# 10-Hydroxystearic acid

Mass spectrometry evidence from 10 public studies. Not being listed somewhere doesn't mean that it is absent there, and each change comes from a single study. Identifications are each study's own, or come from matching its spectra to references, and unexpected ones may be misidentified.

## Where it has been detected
cecal contents (Mus musculus)  3 studies
feces (Homo sapiens)  2 studies
colon contents (Mus musculus)  2 studies
feces (microbial community with Homo sapiens)  2 studies
blood plasma (Homo sapiens)  1 study
cecal contents (Mus musculus with Clostridioides difficile)  1 study
feces (Mus musculus)  1 study
cecum (Mus musculus)  1 study
colon mucosa (Mus musculus)  1 study
stomach contents (Mus musculus)  1 study
proximal small intestine contents (Mus musculus)  1 study
mid small intestine contents (Mus musculus)  1 study
distal small intestine contents (Mus musculus)  1 study

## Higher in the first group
cecal content of cefoperazone-treated adult C57BL/6 mice; 24 h after C. difficile challenge vs before challenge: 2.7-fold (n=7)
cecal content of cefoperazone-treated adult C57BL/6 mice; 30 h after C. difficile challenge vs before challenge: 8.1-fold (n=7)
caecal contents of adult male colonized germ-free C57BL/6J mice; restraint stress (collected immediately) vs naive: 1.9-fold (n=7)
stool of people with primary Clostridioides difficile infection; week 4 vs week 1 after diagnosis: 1.8-fold (n=36)

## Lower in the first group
luminal contents of the cecum of C57BL/6 mice; amoxicillin vs vehicle: 69-fold (n=6)
luminal contents of the colon of C57BL/6 mice; amoxicillin vs vehicle: 23-fold (n=5)
luminal contents of the distal small intestine of C57BL/6 mice; amoxicillin vs vehicle: 17-fold (n=6)
luminal contents of the mid small intestine of C57BL/6 mice; amoxicillin vs vehicle: 4.9-fold (n=6)
luminal contents of the proximal small intestine of C57BL/6 mice; amoxicillin vs vehicle: 4.8-fold (n=6)
luminal contents of the stomach of C57BL/6 mice; amoxicillin vs vehicle: 4.8-fold (n=6)